== ehmt2.L (histone-lysine N-methyltransferase EHMT2 isoform X2), Xenopus laevis ==

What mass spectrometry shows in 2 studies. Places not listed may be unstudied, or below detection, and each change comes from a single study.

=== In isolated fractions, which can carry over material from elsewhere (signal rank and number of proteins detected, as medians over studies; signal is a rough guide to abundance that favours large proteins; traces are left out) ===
egg extract, chromatin: no. 24 of 1200 (1 study)

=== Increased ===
Polk depletion vs mock depletion, on UV-C treated sperm chromatin [chromatin-bound proteins from sperm chromatin incubated in Xenopus laevis egg extract]: 2.1× (n=4)

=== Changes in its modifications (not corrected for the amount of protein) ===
T477 phosphorylation (A0A8J0TJX1): Gwl depletion vs control antibody, 4 h after germinal vesicle breakdown [progesterone-matured Xenopus laevis oocytes injected with HA-TRIM21 mRNA]: quantified only in control GVBD+4h (n=5)